== VIT_07s0005g04600, Alcohol dehydrogenase class-III, Vitis vinifera ==

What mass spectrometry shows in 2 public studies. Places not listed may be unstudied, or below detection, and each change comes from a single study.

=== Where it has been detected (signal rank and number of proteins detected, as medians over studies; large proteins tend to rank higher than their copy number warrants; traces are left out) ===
  young leaf: #830 of 2400 (1 study)
  young leaf (Vitis vinifera with Grapevine red blotch virus): #860 of 2400 (1 study)
  leaf: #1100 of 2900 (1 study)
  leaf (Vitis vinifera with Grapevine red blotch virus): #1100 of 3000 (1 study)
  leaf petiole (Vitis vinifera with Grapevine red blotch virus): #1500 of 4000 (1 study)
  leaf petiole: #1600 of 3900 (1 study)

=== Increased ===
  berry mesocarp of Niagara Rosada grapevine | veraison vs pre-veraison | 1.9× (n=3)
  berry mesocarp of Niagara Rosada grapevine | post-veraison vs pre-veraison | 1.8× (n=3)